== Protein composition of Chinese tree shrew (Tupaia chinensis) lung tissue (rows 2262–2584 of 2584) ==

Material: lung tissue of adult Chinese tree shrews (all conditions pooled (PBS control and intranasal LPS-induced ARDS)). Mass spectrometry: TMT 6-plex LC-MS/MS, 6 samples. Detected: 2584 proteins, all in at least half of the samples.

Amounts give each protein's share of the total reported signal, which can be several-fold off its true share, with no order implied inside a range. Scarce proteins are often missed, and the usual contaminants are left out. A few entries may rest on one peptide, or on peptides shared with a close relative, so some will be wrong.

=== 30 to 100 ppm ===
symbol,protein id,protein name
COQ6,L8Y0N4,"Ubiquinone biosynthesis monooxygenase COQ6, mitochondrial"
DRAXIN,L9L1L5,Draxin
TREES_T100000432,L9KUK3,Apolipoprotein B receptor
TREES_T100000522,L9KTX8,Serine/threonine-protein phosphatase
TREES_T100000550,L9KTI2,Poly(ADP-ribose) glycohydrolase ARH3
TREES_T100000637,L9KQG1,"Thioredoxin reductase 2, mitochondrial"
TREES_T100000951,L9JCB9,NADH dehydrogenase [ubiquinone] iron-sulfur protein 5
TREES_T100001042,L9JGC3,Glyceraldehyde-3-phosphate dehydrogenase
TREES_T100001148,L9J9J2,Eukaryotic translation initiation factor 5
TREES_T100001213,L8YID4,Coiled-coil and C2 domain-containing protein 1A
TREES_T100001273,L8YBW7,YTH domain family protein 2
TREES_T100001729,L9KJN0,Inactive hydroxysteroid dehydrogenase-like protein 1
TREES_T100001770,L9KKL6,Nucleoside diphosphate kinase
TREES_T100001815,L9KKW6,Zinc finger protein 207
TREES_T100001983,L9JFS7,Cytochrome P450 20A1
TREES_T100002042,L8YG88,Histone-arginine methyltransferase CARM1
TREES_T100002114,L8YBQ2,A-kinase anchor protein 8
TREES_T100002354,L8Y4J6,Enhancer of rudimentary homolog
TREES_T100002745,L9KY20,"Solute carrier family 2, facilitated glucose transporter member 3"
TREES_T100002932,L9KUN5,Protein NLRC5
TREES_T100003333,L9JG48,Golgi resident protein GCP60
TREES_T100003579,L8YAV7,Fructose-bisphosphate aldolase
TREES_T100003684,L8Y3J4,Matrin-3
TREES_T100004204,L9KLW0,Prolyl 3-hydroxylase 1
TREES_T100004634,L8YEM1,"1,4-alpha-glucan-branching enzyme"
TREES_T100004714,L8Y854,Parkinson disease 7 domain-containing protein 1
TREES_T100004788,L8YBH1,Protein FAM114A2
TREES_T100004920,L9LGF1,Calcyclin-binding protein
TREES_T100004923,L9LDG4,Phosphatidylinositol-5-phosphate 4-kinase type-2 alpha
TREES_T100005078,L9L3L2,CBP80/20-dependent translation initiation factor
TREES_T100005139,L9L5T1,Aldo-keto reductase family 1 member B10
TREES_T100005533,L9KFR4,HEAT repeat-containing protein 6
TREES_T100005614,L9JDM8,U2 small nuclear ribonucleoprotein auxiliary factor 35 kDa subunit-related protein 1
TREES_T100005960,L8Y1S7,Splicing factor U2AF 35 kDa subunit
TREES_T100006062,L8XYY4,Guanine nucleotide-binding protein subunit alpha-11
TREES_T100006112,L9LDX2,Death-associated protein kinase 1
TREES_T100006955,L8Y4I6,"Mamu class II histocompatibility antigen, DR alpha chain"
TREES_T100007003,L8Y2D3,"3-ketoacyl-CoA thiolase, peroxisomal"
TREES_T100007015,L8Y852,RNA 3'-terminal phosphate cyclase
TREES_T100007147,L9L2J8,Charged multivesicular body protein 4a
TREES_T100007422,L9L4B5,Cytohesin-1
TREES_T100007454,L9KZT4,Protein unc-13 like protein D
TREES_T100007629,L9KU01,ADP-ribosylation factor-binding protein GGA2
TREES_T100007709,L9KMF3,"39S ribosomal protein L1, mitochondrial"
TREES_T100007990,L8YGM7,Tonsoku-like protein
TREES_T100008266,L8Y0J7,Gamma-enolase
TREES_T100008650,L9L3T4,Cyclic nucleotide-binding domain-containing protein 2
TREES_T100008665,L9L4G3,Regulation of nuclear pre-mRNA domain-containing protein 1B
TREES_T100009110,L9KK82,Methionine aminopeptidase
TREES_T100009715,L9L3A6,LEM domain-containing protein 2
TREES_T100009816,L9KRQ4,Profilin
TREES_T100009994,L9KPL1,Putative global transcription activator SNF2L2
TREES_T100010013,L9KJH2,Plasminogen receptor (KT)
TREES_T100010220,L8YBX2,Transforming acidic coiled-coil-containing protein 1
TREES_T100010238,L8YAM3,Melanoma-associated antigen D2
TREES_T100010362,L8Y682,Prostaglandin reductase 2
TREES_T100010481,L9LAF8,Kinase D-interacting substrate of 220 kDa
TREES_T100010616,L9L962,Ubiquitin-conjugating enzyme E2 R2
TREES_T100010692,L9KNG3,Dynactin subunit 4
TREES_T100010756,L9KPQ6,Cutaneous T-cell lymphoma-associated antigen 5
TREES_T100011264,L8YBG6,TRIO and F-actin-binding protein
TREES_T100011372,L9LCP4,Double-strand-break repair protein rad21 like protein
TREES_T100011510,L9L7Z9,Apolipoprotein C-I
TREES_T100011539,L9LBN5,SUMO-activating enzyme subunit 1
TREES_T100011541,L9L7R6,C5a anaphylatoxin chemotactic receptor
TREES_T100011635,L9L6D9,SPARC-like protein 1
TREES_T100011759,L9KXV2,Lipase maturation factor
TREES_T100012036,L9KNR9,PHD finger-like domain-containing protein 5A
TREES_T100012520,L8YCY7,Golgin subfamily A member 4
TREES_T100012604,L8Y675,Properdin
TREES_T100012637,L8Y9J7,Eukaryotic translation initiation factor 3 subunit B
TREES_T100012792,L9LFH5,Protein phosphatase 1F
TREES_T100012828,L9LEZ6,RNA polymerase II-associated factor 1 like protein
TREES_T100012859,L9LBV4,E3 SUMO-protein ligase RanBP2
TREES_T100013189,L9KNA0,Centromere/kinetochore protein zw10 like protein
TREES_T100013853,L9KYR7,"ATP-binding cassette sub-family B member 10, mitochondrial"
TREES_T100014358,L9JCJ7,Arachidonate 5-lipoxygenase-activating protein
TREES_T100014372,L9JH32,Neurobeachin
TREES_T100014497,L8Y750,Abasic site processing protein HMCES
TREES_T100014727,L9KWG8,Ras-related protein Rab-3A
TREES_T100014876,L9KTC2,Tubulin-specific chaperone C
TREES_T100015212,L9J9X7,IgG receptor FcRn large subunit p51
TREES_T100016038,L9KKV2,5-oxoprolinase
TREES_T100016349,L8YGF2,Defensin-7
TREES_T100016440,L8YBX0,"HLA class II histocompatibility antigen, DP alpha 1 chain"
TREES_T100016557,L8Y210,Occludin
TREES_T100016592,L9L8W8,Cytochrome b reductase 1
TREES_T100016599,L9L9A1,Integrin alpha-6
TREES_T100016920,L9L1N3,Putative G-protein coupled receptor 123
TREES_T100017383,L8Y9W9,Beta-microseminoprotein
TREES_T100017577,L9L3S3,Sialic acid synthase
TREES_T100017655,L9L7W3,DnaJ like protein subfamily B member 6
TREES_T100017740,L9KXH4,Myelin protein zero-like protein 2
TREES_T100017804,L9KG12,Large proline-rich protein BAG6
TREES_T100017943,L9JQD6,SH2 domain-containing protein 4A
TREES_T100018396,L9L9Y8,Palmitoyltransferase
TREES_T100018575,L9KPE6,Putative Polycomb group protein ASXL3
TREES_T100018774,L9JJ50,Programmed cell death protein 4
TREES_T100019397,L9KVA1,ADP-ribosylation factor-like protein 2
TREES_T100019887,L8YCK7,Collagen alpha-1(XV) chain
TREES_T100020057,L8Y4W0,DnaJ like protein subfamily C member 9
TREES_T100020366,L9L1W3,Dehydrogenase/reductase SDR family member 7
TREES_T100020570,L9KUK1,Zinc-alpha-2-glycoprotein
TREES_T100020577,L9KPY3,Protein canopy like protein 4
TREES_T100020846,L9JWE5,Leukemia inhibitory factor receptor
TREES_T100021239,L8Y3B7,Vacuolar protein sorting-associated protein 45
TREES_T100021707,L9JQS9,Ig kappa chain V-IV
TREES_T100021742,L9JK68,Lipoma-preferred partner
TREES_T100021809,L9JEL3,Golgi-associated PDZ and coiled-coil motif-containing protein
TREES_T100022024,L8Y5Z6,Myomegalin

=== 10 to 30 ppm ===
gene,accession,protein name
IMPDH,L8Y3Y1,Inosine-5'-monophosphate dehydrogenase
MCM7,L9KQV4,DNA replication licensing factor MCM7
SNRPD1,L9KMT2,Small nuclear ribonucleoprotein Sm D1
TREES_T100000343,L9KXP7,Non-specific serine/threonine protein kinase
TREES_T100000375,L9L1U7,Oxidoreductase HTATIP2
TREES_T100000430,L9KTZ9,Rab GTPase-binding effector protein 2
TREES_T100000475,L9KUY9,Sulfatase-modifying factor 2
TREES_T100000479,L9KU10,WD repeat-containing protein 61
TREES_T100000647,L9KU65,Zinc finger protein 74
TREES_T100000773,L9KIK8,Huntingtin
TREES_T100000782,L9KNP0,Acyl-coenzyme A oxidase
TREES_T100000837,L9JGQ3,Golgi pH regulator
TREES_T100000918,L9JCB1,"Type II inositol-1,4,5-trisphosphate 5-phosphatase"
TREES_T100001165,L8YIE2,PDZ domain-containing protein GIPC1
TREES_T100001318,L8Y6Y6,Transforming growth factor beta-1
TREES_T100001328,L8YAI1,Microtubule-associated protein 1A
TREES_T100001389,L9LC46,Zinc finger protein 326
TREES_T100001408,L9LD51,Formin-binding protein 1-like protein
TREES_T100001668,L9KNZ9,Zinc finger protein 469
TREES_T100001673,L9KIW5,"Acyl-CoA synthetase family member 3, mitochondrial"
TREES_T100001918,L9JF09,Carboxy-terminal domain RNA polymerase II polypeptide A small phosphatase 1
TREES_T100002005,L9JFV2,Coiled-coil domain-containing protein 85A
TREES_T100002180,L8YED2,Coiled-coil domain-containing protein 165
TREES_T100002186,L8YCD2,Vesicle-associated membrane protein-associated protein A
TREES_T100002206,L8YCU3,Glycolipid transfer protein domain-containing protein 1
TREES_T100002234,L8YBD5,Cytosolic 5'-nucleotidase 3
TREES_T100002347,L8Y150,HMG domain-containing protein 4
TREES_T100002366,L8Y4E7,DnaJ like protein subfamily A member 2
TREES_T100002550,L9L9P9,WASH complex subunit 7
TREES_T100002868,L9KUF5,Transcription elongation regulator 1
TREES_T100002915,L9KTM3,Lysophosphatidylcholine acyltransferase 2
TREES_T100002929,L9KTP2,Solute carrier family 12 member 3
TREES_T100002970,L9KRE2,Vacuolar protein sorting-associated protein 26B
TREES_T100003168,L9KHA6,STE20/SPS1-related proline-alanine-rich protein kinase
TREES_T100003202,L9KJS7,Recombining binding protein suppressor of hairless
TREES_T100003368,L9JBJ0,Nuclear ubiquitous casein and cyclin-dependent kinases substrate
TREES_T100003401,L9JBD6,Leiomodin-1
TREES_T100003404,L9JAW1,Importin-9
TREES_T100003535,L8YD22,"HLA class II histocompatibility antigen, DQ alpha 2 chain"
TREES_T100003536,L8Y8U7,"HLA class II histocompatibility antigen, DQ beta 1 chain"
TREES_T100003631,L8Y5X0,TBC1 domain family member 1
TREES_T100003642,L8Y7T7,LIM and calponin homology domains-containing protein 1
TREES_T100003792,L9L6I8,Haloacid dehalogenase-like hydrolase domain-containing protein 3
TREES_T100003824,L9L7F5,A-kinase anchor protein 2
TREES_T100003835,L9L7H3,Sorting nexin-30
TREES_T100003933,L9KYY0,Exocyst complex component 8
TREES_T100003988,L9KX79,LanC-like protein 2
TREES_T100004037,L9KMZ2,Nephronectin
TREES_T100004123,L9KMB7,Disks large like protein 4
TREES_T100004297,L9KGI4,Endophilin-B2
TREES_T100004391,L9JWK9,Signal transducer and activator of transcription 5B
TREES_T100004464,L9JWK4,Proteasome subunit beta
TREES_T100004754,L8YD61,La-related protein 1
TREES_T100004836,L8Y2Y6,"Cytochrome c oxidase subunit 7A1, mitochondrial"
TREES_T100004998,L9L7D0,Serine/threonine-protein phosphatase 2A 56 kDa regulatory subunit epsilon isoform
TREES_T100005081,L9L3M0,Endothelial lipase
TREES_T100005102,L9L1K2,DENN domain-containing protein 2A
TREES_T100005147,L9L1F9,Nuclear pore complex protein Nup205
TREES_T100005148,L9L0R1,Nuclear pore complex protein Nup205
TREES_T100005354,L9KS48,Vesicle-associated membrane protein 8
TREES_T100005413,L9KVQ2,Putative helicase MOV-10
TREES_T100005451,L9KL50,Hemoglobin subunit epsilon
TREES_T100005492,L9KGY0,Schlafen family member 5
TREES_T100005572,L9JJ78,Solute carrier family 12 member 2
TREES_T100005621,L9JEE1,RalBP1-associated Eps domain-containing protein 2
TREES_T100005700,L8YBS2,Caspase-6
TREES_T100005961,L8Y230,Cystathionine beta-synthase
TREES_T100006092,L8Y444,"NADH dehydrogenase [ubiquinone] 1 alpha subcomplex subunit 9, mitochondrial"
TREES_T100006154,L9LF22,Ig lambda chain V-V region DEL
TREES_T100006690,L9KM44,WW domain-binding protein 1
TREES_T100006838,L8YI93,Alpha-mannosidase
TREES_T100006893,L8YE41,Mitochondria-eating protein
TREES_T100007013,L8Y2P5,Glycogen debranching enzyme
TREES_T100007033,L8Y1H5,SNF-related serine/threonine-protein kinase
TREES_T100007146,L9L6D0,Magnesium-dependent phosphatase 1
TREES_T100007214,L9L2R6,Bcl-2-like protein 2
TREES_T100007228,L9L255,Testis-specific serine/threonine-protein kinase 4
TREES_T100007280,L9L0R8,"Dynein intermediate chain 2, axonemal"
TREES_T100007298,L9L4I9,Nuclear pore complex protein Nup85
TREES_T100007345,L9KZ37,Charged multivesicular body protein 6
TREES_T100007450,L9L4G8,"39S ribosomal protein L38, mitochondrial"
TREES_T100007609,L9KTZ0,Protein kinase C beta type
TREES_T100007656,L9KT02,Adenosine 3'-phospho 5'-phosphosulfate transporter 1
TREES_T100007668,L9KT15,Ectonucleotide pyrophosphatase/phosphodiesterase family member 4
TREES_T100007692,L9KRM6,Serine/threonine-protein kinase SRPK2
TREES_T100007779,L9KIL6,Transient receptor potential cation channel subfamily V member 2
TREES_T100008093,L8YDT8,Pericentrin
TREES_T100008198,L8Y6Q5,Dual specificity protein phosphatase 8
TREES_T100008235,L8Y8V9,Transportin-1
TREES_T100008404,L9LAF0,"Glucose 1,6-bisphosphate synthase"
TREES_T100008552,L9LD75,Activity-dependent neuroprotector homeobox protein
TREES_T100008652,L9L3H6,Disks large-associated protein 4
TREES_T100008667,L9L3W3,Lipopolysaccharide-binding protein
TREES_T100008690,L9L5K3,Zinc finger and BTB domain-containing protein 48
TREES_T100008748,L9L0N8,Pleckstrin homology domain-containing family M member 2
TREES_T100008907,L9L0G6,Cytosolic acyl coenzyme A thioester hydrolase
TREES_T100008967,L9KSR2,WD repeat-containing protein 66
TREES_T100009091,L9KN23,Protein lunapark
TREES_T100009277,L9K6W3,HIG1 domain family member 1A
TREES_T100009313,L9K284,Tumor necrosis factor receptor type 1-associated DEATH domain protein
TREES_T100009330,L9K266,Core-binding factor subunit beta
TREES_T100009449,L8YBB0,Ubiquilin-2
TREES_T100009450,L8YGF8,Protein DEK
TREES_T100009520,L8Y884,"Fatty acid-binding protein, adipocyte"
TREES_T100009524,L8Y677,Tumor protein D52
TREES_T100009673,L9L313,Prefoldin subunit 6
TREES_T100009833,L9KR24,Selenoprotein T
TREES_T100010112,L9JCD7,FAS-associated factor 2
TREES_T100010327,L8Y5T6,Hyaluronidase
TREES_T100010396,L9LCK1,Exocyst complex component 3
TREES_T100010466,L9LAC8,Rho-associated protein kinase 2
TREES_T100010569,L9L5D3,Sigma non-opioid intracellular receptor 1
TREES_T100010638,L9L8Y5,THO complex subunit 5 like protein
TREES_T100010661,L9KSD1,"Malate dehydrogenase, cytoplasmic"
TREES_T100010698,L9KPB8,Platelet-derived growth factor receptor beta
TREES_T100010754,L9KKY6,Pinin
TREES_T100010798,L9KIM5,L-gulonolactone oxidase
TREES_T100011091,L8YHB4,zf-C3Hc3H domain-containing protein
TREES_T100011134,L8YFU5,Ribonuclease 4
TREES_T100011283,L8Y793,"Sterol-4-alpha-carboxylate 3-dehydrogenase, decarboxylating"
TREES_T100011303,L8Y2L5,Very long-chain acyl-CoA synthetase
TREES_T100011524,L9LBJ8,Vasodilator-stimulated phosphoprotein
TREES_T100011685,L9L5R5,Phosphatidylinositol-glycan-specific phospholipase D
TREES_T100011889,L9KV00,Serine incorporator 3
TREES_T100011934,L9KV31,Protein FAM208B
TREES_T100012187,L9JL22,Protein sel-1 like protein 1
TREES_T100012204,L9JH10,Interferon regulatory factor 2-binding protein-like protein
TREES_T100012283,L9JFD3,Delta-1-pyrroline-5-carboxylate synthase
TREES_T100012685,L8Y595,Copper chaperone for superoxide dismutase
TREES_T100012732,L8XZQ8,Serine/threonine-protein phosphatase
TREES_T100012757,L8Y312,Serine incorporator 1
TREES_T100012812,L9LD26,Phosphatidylinositol 4-kinase alpha
TREES_T100012925,L9L7M9,Deleted in malignant brain tumors 1 protein
TREES_T100012957,L9L3Q0,"Ornithine aminotransferase, mitochondrial"
TREES_T100013103,L9KYD2,Nucleolin
TREES_T100013217,L9KML9,Guanylate cyclase soluble subunit alpha-2
TREES_T100013221,L9KN76,Glutamate receptor 4
TREES_T100013284,L9KJU3,Pleckstrin homology-like domain family B member 1
TREES_T100013466,L9J929,40S ribosomal protein S29
TREES_T100013631,L8YF54,DNA (Cytosine-5)-methyltransferase 3A
TREES_T100014021,L9KQA5,Cytoplasmic dynein 2 heavy chain 1
TREES_T100014041,L9KQR5,Myotubularin-related protein 14
TREES_T100014065,L9KKP1,Calcium/calmodulin-dependent protein kinase type 1
TREES_T100014107,L9KKI1,"Acetyl-CoA acetyltransferase, cytosolic"
TREES_T100014152,L9KHN0,Glucosylceramidase
TREES_T100014336,L9JES7,"NADH dehydrogenase [ubiquinone] iron-sulfur protein 3, mitochondrial"
TREES_T100014451,L8Y8H6,Fibulin-1
TREES_T100014661,L9KXG1,Long-chain fatty acid transport protein 1
TREES_T100014673,L9KWT3,Gamma-interferon-inducible-lysosomal thiol reductase
TREES_T100014692,L9KWP7,YjeF N-terminal domain-containing protein 3
TREES_T100014703,L9KXB3,GEM-interacting protein
TREES_T100014798,L9KT81,Mitogen-activated protein kinase
TREES_T100015021,L9KJ30,Mps one binder kinase activator-like 3
TREES_T100015053,L9KIT4,Phosphodiesterase
TREES_T100015194,L9J9H7,Cytohesin-2
TREES_T100015243,L9J9G8,Izumo sperm-egg fusion protein 1
TREES_T100015300,L8YA65,Importin subunit alpha-4
TREES_T100015331,L8Y732,Cell adhesion molecule 1
TREES_T100015365,L8Y641,Vacuolar-sorting protein SNF8
TREES_T100015483,L8Y5H4,Calcium-activated chloride channel regulator 4
TREES_T100015531,L9LB54,Importin subunit alpha
TREES_T100015551,L9LEF3,Chitobiosyldiphosphodolichol beta-mannosyltransferase
TREES_T100015578,L9LAI1,X-ray repair cross-complementing protein 5
TREES_T100015615,L9L960,mRNA export factor
TREES_T100015813,L9L7M1,Regulator of G-protein signaling protein-like protein
TREES_T100015815,L9L8C7,N-acetylneuraminate lyase
TREES_T100015841,L9L577,Platelet-derived growth factor receptor alpha
TREES_T100016027,L9KQF8,Zinc finger protein 696
TREES_T100016030,L9KQF2,Gasdermin-D
TREES_T100016052,L9KKX6,Nicotinate phosphoribosyltransferase
TREES_T100016099,L9KK99,Aspartyl/asparaginyl beta-hydroxylase
TREES_T100016209,L9JHU1,NEDD9-interacting protein
TREES_T100016323,L9JAB3,Putative lysosomal cobalamin transporter
TREES_T100016371,L8YGL8,Protein LYRIC
TREES_T100016394,L8Y8C3,Tyrosine-protein kinase ABL1
TREES_T100016478,L8Y5X3,Cytosolic purine 5'-nucleotidase
TREES_T100016533,L8Y3S8,AIRC domain-containing protein
TREES_T100016537,L8Y9R4,DNA-directed RNA polymerase II subunit RPB2
TREES_T100016543,L8Y3C9,Plakophilin-2
TREES_T100016646,L9LAD6,StAR-related lipid transfer protein 5
TREES_T100016681,L9L7M2,COMM domain-containing protein 4
TREES_T100017698,L9KT95,Atrial natriuretic peptide receptor 3
TREES_T100018161,L8Y7H1,Palmitoyl-protein thioesterase 1
TREES_T100018542,L9KT04,Peripheral plasma membrane protein CASK
TREES_T100018544,L9KXD2,UV excision repair protein RAD23 like protein B
TREES_T100018744,L9KJ86,"Guanosine-3',5'-bis(Diphosphate) 3'-pyrophosphohydrolase MESH1"
TREES_T100018816,L8YA17,ATP-dependent 6-phosphofructokinase
TREES_T100019057,L8Y568,Zinc finger protein 608
TREES_T100019564,L9K356,Sterile alpha motif domain-containing protein 9
TREES_T100019604,L9JZW0,Proteasome activator complex subunit 3
TREES_T100019607,L9JVW7,Amine oxidase
TREES_T100019717,L9JIG0,Nuclear transport factor 2
TREES_T100019963,L8Y3T7,Quinone oxidoreductase PIG3
TREES_T100019971,L8Y7R3,Syndecan
TREES_T100019991,L8Y6L0,Protein LBH
TREES_T100020013,L8Y5Z7,"UPF0160 protein MYG1, mitochondrial"
TREES_T100020045,L8Y4V7,Protein transport protein Sec24C
TREES_T100020161,L8Y300,Paralemmin-1
TREES_T100020325,L9L469,Omega-amidase NIT2
TREES_T100020574,L9KPY8,COP9 signalosome complex subunit 6
TREES_T100020880,L9JNG1,4F2 cell-surface antigen heavy chain
TREES_T100020896,L9JS89,UBX domain-containing protein 1
TREES_T100020914,L9JDH1,Importin subunit alpha
TREES_T100021015,L9JCM2,"Enoyl-CoA delta isomerase 2, mitochondrial"
TREES_T100021116,L8YFR9,Plasma alpha-L-fucosidase
TREES_T100021290,L8Y2Y7,Gamma-secretase subunit APH-1A
TREES_T100021452,L9L2B3,Glucocorticoid receptor
TREES_T100021544,L9KFB3,Tyrosine-protein kinase BAZ1B
TREES_T100021726,L9JKV0,Apolipoprotein D
TREES_T100021748,L9JK57,Interleukin-1 receptor accessory protein
TREES_T100021876,L9JB79,PITH domain-containing protein 1
TREES_T100021939,L9J9V4,Zinc transporter ZIP1
TREES_T100021947,L9J9P8,Protein S100